Title: RIBC2 RIB43A-like with coiled-coils protein 2 in Homo sapiens

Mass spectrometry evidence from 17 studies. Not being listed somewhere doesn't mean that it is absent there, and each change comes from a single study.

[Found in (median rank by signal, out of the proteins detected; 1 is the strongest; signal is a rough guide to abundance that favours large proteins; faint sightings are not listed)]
sperm: rank 1100 of 3300 (8 studies, middle half 800 to 1500)
lung airway cells: rank 750 of 1500 (1 study)
nasal epithelium ALI culture: rank 1700 of 4300 (1 study)
small airway: rank 1400 of 2600 (1 study)
nasal epithelium ALI culture (Homo sapiens with Severe acute respiratory syndrome coronavirus 2): rank 1800 of 4300 (1 study)
bronchoalveolar lavage fluid: rank 2300 of 4600 (1 study)
honeycomb cyst airway: rank 2300 of 3500 (1 study)

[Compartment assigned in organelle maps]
mitochondrion (UniProt gives cytoplasm and cytoskeleton): NCI-H1975 cells

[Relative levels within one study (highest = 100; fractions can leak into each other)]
MDA-MB-453 cells 100, BT-549 cells 94, HCC1937 cells 68, HCC1599 cells 54, down to MDA-MB-231 cells 40

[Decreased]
fibrotic honeycomb airways vs non-fibrotic control airways [airway cells laser-microdissected from human lung tissue sections]: 1.7× (n=6)
retinoic acid in 3% FBS for 6 days vs undifferentiated [human SH-SY5Y neuroblastoma cells]: 1.6× (n=3)
retinoic acid then retinoic acid plus TPA in 3% FBS for 6 days vs undifferentiated [human SH-SY5Y neuroblastoma cells]: 1.7× (n=3)

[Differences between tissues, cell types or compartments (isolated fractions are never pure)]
FOXJ1-positive vs FOXJ1-negative epithelium [laser-microdissected epithelial cells from human fallopian tube lesions and high-grade serous carcinoma]: 2× higher (n=25)

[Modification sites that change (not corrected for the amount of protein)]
S105 phosphorylation (Q9H4K1): 10% serum (10 min) vs untreated [human BT-474 cells]: 5.7× lower (n=4)